**Mus musculus Ribosome biogenesis protein NOP53 (Nop53)**

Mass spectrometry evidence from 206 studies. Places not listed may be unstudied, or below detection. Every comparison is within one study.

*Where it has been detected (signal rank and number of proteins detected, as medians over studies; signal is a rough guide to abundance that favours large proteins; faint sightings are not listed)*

  γδT17 cells	rank 860 of 6100 (1 study)
  cardiac outflow tract	rank 900 of 6200 (1 study)
  B16-F10 cells	rank 1300 of 7400 (1 study)
  pluripotent stem cells	rank 1500 of 7000 (1 study)
  KP-1 cells	rank 1100 of 3600 (1 study)
  retinal progenitor cells	rank 1200 of 4700 (1 study)
  J774A.1 cells	rank 1400 of 5900 (1 study)
  somites	rank 1800 of 7500 (1 study)
  Neuro-2a cells	rank 1700 of 6900 (3 studies, 1700 to 2200)
  BMA3.1A7 cells	rank 1600 of 5500 (1 study)
  anterior presomitic mesoderm	rank 1800 of 7500 (1 study)
  induced regulatory T cells	rank 1300 of 3800 (1 study)
  kidney medullary cells	rank 1400 of 4200 (1 study)
  posterior presomitic mesoderm	rank 1900 of 7400 (1 study)
  Pfa1 cells	rank 1500 of 4100 (1 study)
  gastruloids	rank 1600 of 5000 (1 study)
  ovary	rank 2100 of 7900 (1 study)
  microglia	rank 1800 of 5200 (3 studies, 1400 to 3600)
  RAW264.7 cells	rank 2000 of 6200 (1 study)
  spermatogonia	rank 2000 of 5900 (2 studies, 1700 to 2300)
  head	rank 2000 of 5800 (1 study)
  embryonic stem cells	rank 1900 of 5000 (23 studies, middle half 1300 to 2000)
  embryo head	rank 2300 of 7400 (1 study)
  CD8+ T cells	rank 2200 of 6700 (12 studies, middle half 1600 to 3100)
  embryo	rank 2100 of 5700 (1 study)
  pelvis	rank 2200 of 6100 (1 study)
  Ba/F3 cells	rank 2000 of 4900 (3 studies, 1600 to 2500)
  activated B cells	rank 2500 of 7800 (2 studies, 1600 to 3500)
  immortalized macrophages	rank 2100 of 4900 (1 study)
  KPK cells	rank 1800 of 3700 (1 study)
  pre-B cells	rank 1700 of 3100 (1 study)
  small cell lung cancer cells	rank 2400 of 5700 (1 study)
  CGR8 cells	rank 2400 of 6000 (1 study)
  E0771 cells	rank 2400 of 6000 (1 study)
  blood progenitor cells	rank 2900 of 8300 (1 study)
  Hoxb8 progenitor cells	rank 2200 of 4800 (1 study)
  calvaria	rank 2200 of 4600 (1 study)
  fetal liver HSPCs	rank 2000 of 3800 (1 study)
  blastocyst	rank 2200 of 4400 (3 studies, 2000 to 2800)
  RAW264.7 cells (Mus musculus with Streptococcus suis)	rank 1700 of 2800 (1 study)
  NIH-3T3 cells	rank 2300 of 4900 (7 studies, 840 to 3100)
  LM3 cells	rank 2500 of 5800 (1 study)
  IMG microglial cells	rank 2900 of 7700 (2 studies, 2800 to 3000)
  spermatocytes	rank 2800 of 7000 (1 study)
  CD4+ T cells	rank 2800 of 7100 (5 studies, 2400 to 4600)
  cytotoxic T cells	rank 2700 of 6600 (5 studies, 1800 to 3300)
  naive CD8+ T cells	rank 2200 of 4300 (1 study)
  embryonic fibroblasts	rank 2700 of 6500 (15 studies, middle half 2200 to 3300)
  immortalized bone marrow-derived macrophages	rank 2400 of 4800 (4 studies, 2200 to 2700)
  cancer-associated fibroblasts	rank 2600 of 5500 (1 study)
  bone marrow inflammatory monocytes	rank 2900 of 6700 (1 study)
  forearm bone	rank 2900 of 6400 (1 study)
  BV-2 cells	rank 2800 of 6200 (3 studies, 1400 to 5200)
  T cells	rank 3000 of 6800 (2 studies, 2600 to 3400)
  bone marrow-derived macrophages	rank 2900 of 6400 (2 studies, 2700 to 3100)
  neuroblastoma tumor	rank 3300 of 8200 (2 studies)
  glomerulus	rank 2900 of 6300 (3 studies, 1800 to 5400)
  MutuDC cells	rank 3000 of 6400 (1 study)
  MEF cells	rank 2600 of 5100 (1 study)
  round spermatids	rank 3100 of 7000 (1 study)
  fibroblasts	rank 3000 of 6400 (2 studies, 2600 to 3400)
  preCFU-E bone marrow progenitors	rank 2600 of 4400 (1 study)
  T-cell blasts	rank 2500 of 4100 (1 study)
  Th2 cells	rank 3400 of 7200 (2 studies, 2600 to 4100)
  femur	rank 3100 of 6200 (1 study)
  colon epithelium (Mus musculus with Citrobacter rodentium)	rank 3200 of 6300 (1 study)
  intestinal crypts	rank 2600 of 4100 (1 study)
  neocortex	rank 2900 of 5100 (1 study)
  neural stem cells	rank 3200 of 6200 (2 studies, 1500 to 4900)
  muscle stem cells	rank 3400 of 6900 (1 study)
  lung adenocarcinoma cells	rank 3000 of 5500 (1 study)
  primary myoblasts	rank 2900 of 5000 (2 studies, 1800 to 4100)
  spinal cord neural stem cells	rank 3100 of 5400 (1 study)
  B cells	rank 2900 of 4700 (2 studies, 2300 to 3500)
  colon epithelial cells	rank 3500 of 6800 (3 studies, 2800 to 4700)
  bEnd.3 cells	rank 3300 of 5600 (1 study)
  hepatocytes	rank 3800 of 7100 (2 studies, 3400 to 4100)
  mIMCD3 cells	rank 3300 of 5400 (1 study)
  ML-1 cells	rank 3800 of 7000 (1 study)
  hematopoietic progenitor cells	rank 3700 of 6600 (1 study)
  natural killer cells	rank 3200 of 4600 (1 study)
  iKras PDAC cells	rank 3400 of 5100 (1 study)
  cortical neurons	rank 4400 of 8600 (1 study)
  retina	rank 3900 of 6900 (2 studies, 3700 to 4200)
  spinal cord stem cell cultures	rank 4200 of 7700 (1 study)
  lymph node T cells	rank 4000 of 7000 (1 study)
  testis	rank 4600 of 8900 (2 studies, 4300 to 4800)
  Th17 cells	rank 3800 of 6000 (1 study)
  pancreatic epithelial cells	rank 3600 of 5400 (1 study)
  C2C12 cells	rank 4200 of 7200 (1 study)
  AML cells	rank 3800 of 5600 (1 study)
  thymus	rank 4500 of 7900 (2 studies, 4300 to 4700)
  MH22a cells	rank 4300 of 6300 (1 study)
  liver	rank 4500 of 6900 (6 studies, 3000 to 5900)
  pancreatic cancer cells	rank 4600 of 7100 (1 study)
  mast cells	rank 4400 of 6600 (1 study)
  paw skin	rank 4600 of 6900 (2 studies, 4100 to 5100)
  hepatoma cells	rank 5100 of 8600 (1 study)
  spleen	rank 5000 of 8100 (5 studies, 3300 to 6000)
  colon	rank 5400 of 9400 (2 studies, 4700 to 6100)
  cultured microglia	rank 4700 of 7000 (1 study)
  pancreas	rank 4900 of 7400 (2 studies, 4300 to 5500)
  Hepa 1-6 cells	rank 5000 of 7800 (1 study)
  intestinal epithelial cells	rank 5000 of 7300 (1 study)
  MIN6 cells	rank 5500 of 8300 (1 study)

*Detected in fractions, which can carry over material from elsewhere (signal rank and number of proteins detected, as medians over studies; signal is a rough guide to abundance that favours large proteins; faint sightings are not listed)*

  embryonic stem cells, nucleus	rank 320 of 6700 (1 study)
  retina, membranes	rank 320 of 4200 (1 study)
  pluripotent stem cells, chromatin	rank 370 of 5600 (1 study)
  C2C12 cells, nucleus	rank 650 of 5800 (1 study)
  embryonic stem cells, chromatin	rank 700 of 3500 (5 studies, 170 to 920)
  early differentiated embryonic stem cells, chromatin	rank 820 of 4200 (1 study)
  embryonic stem cells, mitotic chromosomes	rank 790 of 3100 (1 study)
  liver, nuclear extract	rank 1400 of 6500 (1 study)
  kidney, nuclear extract	rank 2000 of 7200 (1 study)
  bone marrow, membranes	rank 2300 of 8900 (1 study)

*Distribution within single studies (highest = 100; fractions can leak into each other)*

  blastocyst 100, morula 75, 4-cell embryo 55, 8-cell embryo 50, down to late 1-cell embryo 30
  microglia 100, BV-2 cells 37, cultured microglia 35

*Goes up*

  primary B cells from mouse lymph nodes, activated in culture | LPS + IL-4 stimulation vs naive | 4.5x (n=3)
  primary B cells from mouse lymph nodes | activated vs naive | 1.9x (n=3)
  CD19+ B cells sorted from lymph nodes of adult C57BL/6 mice | LPS and IL-4 (24 h) vs naive | 3.2x (n=3)
  B cells purified from lymph nodes of adult C57BL/6 mice | anti-CD40 + IL-4 (40 h) vs naive | 2.5x (n=3)
  B cells purified from lymph nodes of adult C57BL/6 mice | anti-IgM (40 h) vs naive | 1.8x (n=3)
  B cells purified from lymph nodes of adult C57BL/6 mice | anti-IgM + anti-CD40 (40 h) vs naive | 2.4x (n=3)
  B cells purified from lymph nodes of adult C57BL/6 mice | anti-IgM + anti-CD40 + IL-4 (40 h) vs naive | 2.1x (n=3)
  B cells purified from lymph nodes of adult C57BL/6 mice | anti-IgM + IL-4 (40 h) vs naive | 2.3x (n=3)
  blastocysts from C57BL/6J female x PWK/PhJ male mice, cultured in vitro from 8-cell embryos vs full-grown oocytes of C57BL/6J female mice | blastocyst vs full-grown oocyte | quantified only in Blastocyst (n=2)
  primary CD4+ T cells from mice transduced with an empty vector | CD3/CD28 activation for 24 h vs non-stimulated, empty vector | 2.5x (n=4)
  primary CD4+ T cells from mice transduced with an empty vector | CD3/CD28 activation for 48 h vs non-stimulated, empty vector | 3.2x (n=4)
  CD8+ T cells from wild-type mice | CD3/CD28 stimulation for 48 h vs not stimulated, Foxk1 knockout | 3.7x (n=4)
  EpCAM+ colonic epithelial cells sorted from distal colon of C57BL/6 mice | wild-type C. rodentium-attached cells (6 dpi) vs uninfected | 2x (n=3)
  EpCAM+ colonic epithelial cells sorted from distal colon of C57BL/6 mice | CRM12 C. rodentium-attached cells (6 dpi) vs uninfected | 2.1x (n=3)
  in vitro activated cytotoxic T lymphocytes from mouse, maintained in IL-2 | Usp30 knockout vs wild type, both restimulated with anti-CD3 for 4.5 h plus cycloheximide | 1.8x (n=4)
  mouse embryonic fibroblasts and early iPSC colonies during reprogramming with Yamanaka factors | CYLD-deficient vs wild-type, day 4 of reprogramming | 2x (n=3)
  mouse embryonic stem cells (E14TG2a) differentiated towards epiblast-like cells | 6 h of epiblast-like cell induction vs untreated | 1.8x (n=4)
  mouse embryonic stem cells (E14TG2a) differentiated towards epiblast-like cells | 24 h of epiblast-like cell induction vs untreated | 1.5x (n=4)
  mouse E14Tg2a embryonic stem cells | 2iL to serum/LIF for 1 day vs 2iL | 1.7x (n=3)
  mouse embryonic stem cell-derived gastruloids | 48 h vs 0 h | 1.7x (n=3)
  mouse Hepa1-6 hepatoma cells | 6-AN/Cys@ZIF-8 (24 h) vs untreated | 1.5x (n=4)
  RNA-crosslinked protein interface fraction (OOPS) of mouse iKras pancreatic ductal adenocarcinoma cells | Kras G12D induction (doxycycline 24 h) vs uninduced | 1.6x (n=6)
  intestinal epithelial cells isolated from the colon of mice | wild-type Citrobacter rodentium infection vs uninfected | 2.5x (n=2)
  naive CD4+ T cells purified from spleens of mice | 24 h activation with anti-CD3/CD28 vs resting, young mice | 59x (n=3)
  mouse NIH/3T3 fibroblasts | cycloheximide vs control | 2.2x (n=4)
  in vitro-expanded IL-17-producing γδ T cells from mouse lymph nodes | IL-1β and IL-23 (psoriatic) vs IL-7 alone (homeostatic) | 1.5x (n=12)

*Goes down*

  primary B cells from mouse lymph nodes, activated in culture | rapamycin vs no rapamycin, both with anti-IgM + anti-CD40 + IL-4 | 1.8x (n=3)
  mouse Ba/F3 cells expressing FLT3-ITD with the insertion in the juxtamembrane domain | quizartinib (24 h) vs untreated | 1.8x (n=4)
  mouse Ba/F3 cells expressing FLT3-ITD with the insertion in the tyrosine kinase domain | quizartinib (24 h) vs untreated | 1.6x (n=4)
  EpCAM+ colonic epithelial cells sorted from distal colon of C57BL/6 mice | C. rodentium-attached vs non-attached cells, wild-type infection at 6 dpi | 1.8x (n=3)
  EpCAM+ colonic epithelial cells sorted from distal colon of C57BL/6 mice | C. rodentium-attached vs non-attached cells, CRM12 infection at 6 dpi | 1.6x (n=3)
  in vitro activated cytotoxic T lymphocytes from mouse, maintained in IL-2 | cycloheximide vs none, during 4.5 h anti-CD3 restimulation, wild type | 2x (n=4)
  cultured dorsal root ganglion explants of adult wild-type mice | oxaliplatin (50 uM, 48 h) vs vehicle | quantified only in Vehicle (n=4)
  cultured dorsal root ganglion explants of adult wild-type mice | oxaliplatin (25 uM, 48 h) vs vehicle | quantified only in Vehicle (n=4)
  chromatin purified by SPACE from 46C mouse embryonic stem cells | 2i + LIF medium vs serum + LIF medium | 1.9x (n=2)
  mouse EPP2 pancreatic cancer cells with doxycycline-induced Cas9 | 50 nM rapamycin (40 h) vs DMSO in Ctu1 knockout cells | 1.5x (n=5)
  mouse EPP2 pancreatic cancer cells with doxycycline-induced Cas9 | 50 nM rapamycin (40 h) vs DMSO in Elp3 knockout cells | 1.8x (n=5)
  neutrophils differentiated from mouse Hoxb8 cells for 4 days vs mouse Hoxb8 cell-derived progenitors, before differentiation | day 4 neutrophils vs day 0 progenitors, control cells | quantified only in d0 control (n=3)
  mini-gut organoids grown from mouse Lgr5+ intestinal stem cells in Matrigel | differentiated enterocyte-like state (Wnt inhibition with IWP-2) vs crypt-like state (Wnt stimulation with CHIR99021) | 2x (n=3)
  mini-gut organoids grown in Matrigel from mouse Lgr5+ intestinal stem cells | differentiated (Wnt inhibition, IWP-2) vs crypt-like (Wnt stimulation, CHIR99021) | 2x (n=3)
  liver of male C57BL/6 mice | NPLC0393 vs no NPLC0393, both with CCl4 | 1.3x (n=3)
  liver of mice | advanced NASH (fibrotic) vs normal | 3x (n=8)
  mouse macrophages in culture | Neisseria OMVs (50 µg/mL, 24 h) vs PBS | 4.4x (n=3)
  macrophages differentiated in culture from mouse Hoxb8 progenitors with M-CSF | LPS (100 ng/ml, 24 h) vs untrained | 1.6x (n=4)
  macrophages differentiated in culture from mouse Hoxb8 progenitors with M-CSF | poly(I:C) (10 µg/ml, 24 h) vs untrained | 1.8x (n=4)
  oocytes isolated from mouse ovaries | postnatal day 5 vs day 2 | 2.2x (n=6)
  sorted male germ cells from mouse testis | round spermatids vs late diplotene spermatocytes | 1.5x (n=3)
  subcutaneous white adipose tissue of male C57BL/6J mice | cold (5 °C) vs thermoneutral (30 °C), 3 weeks | quantified only in sWAT thermoneutral (n=5)

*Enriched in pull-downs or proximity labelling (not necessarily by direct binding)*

  affinity pull-downs from cultured mouse cells | FUS pull-down vs control pull-down | 6.4x (n=4)
  anti-GFP pull-downs from nuclear extracts of mouse E14 embryonic stem cells | Mta2-GFP pull-down vs untagged control pull-down | 2.8x (n=3, technical repeats)
  anti-GFP pull-downs from nuclear extracts of mouse E14 embryonic stem cells | Mta2-GFP pull-down vs untagged control pull-down, both after Mbd3 deletion | 3.4x (n=3, technical repeats)
  anti-TET1 ChIP-MS pull-downs from mouse embryonic stem cells grown in serum plus LIF | TET1 pull-down from wild-type cells vs Tet1 knockout cells | quantified only in wild type (n=3)
  EU-RNA click-chemistry pull-downs from mouse embryonic stem cells | EU-labelled vs no-EU control, 0 h of NANOG degradation | quantified only in EU 0 h (n=3)
  EU-RNA click-chemistry pull-downs from mouse embryonic stem cells | EU-labelled vs no-EU control, 2 h of NANOG degradation | 4x (n=3)
  EU-RNA click-chemistry pull-downs from mouse embryonic stem cells | EU-labelled vs no-EU control, 6 h of NANOG degradation | 3.5x (n=3)
  streptavidin pull-downs of biotinylated proteins from S-phase synchronized mouse NIH3T3 cells | POLE3-TurboID pull-down vs control | quantified only in POLE3 (n=2)
  anti-FLAG pull-downs from nuclear extracts of mouse P19 cells expressing Trnp1 | FLAG-Trnp1 pull-down vs untagged Trnp1 control | 2.6x (n=3)

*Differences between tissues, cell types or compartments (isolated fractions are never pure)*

  Mus musculus nuclear extract | kidney vs liver, ZT4 | 1.5x lower (n=3)
  Mus musculus | preCFU-E vs preMegE, both wild type | 2.5x higher (n=3)

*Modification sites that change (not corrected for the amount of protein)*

  S174 phosphorylation (Q8BK35): mouse embryonic stem cells grown in SILAC medium | etoposide (0.5 µM, 4 h) vs untreated | 3.4x lower (n=2)
  S174 and/or T177 phosphorylation (Q8BK35): mouse Ba/F3 pro-B cells expressing JAK2 | JAK2 V617F vs wild-type JAK2, both untreated | 1.7x higher (n=4)
  S329 phosphorylation (Q8BK35): mouse Ba/F3 pro-B cells expressing JAK2 V617F | Ybx1 shRNA knockdown vs non-targeting shRNA | 1.7x higher (n=4)
  S329 phosphorylation (Q8BK35): ULK1/ULK2 double knockout mouse embryonic fibroblasts | HBSS starvation (1 h) vs fed DMEM, in ULK1-re-expressing cells | 2x higher (n=5)
  S329 phosphorylation (Q8BK35): mouse embryonic stem cells grown in SILAC medium | etoposide (0.5 µM, 4 h) vs untreated | 1.6x lower (n=2)
  T177 phosphorylation (Q8BK35): mouse embryonic stem cells grown in SILAC medium | etoposide (0.5 µM, 4 h) vs untreated | 3.5x lower (n=2)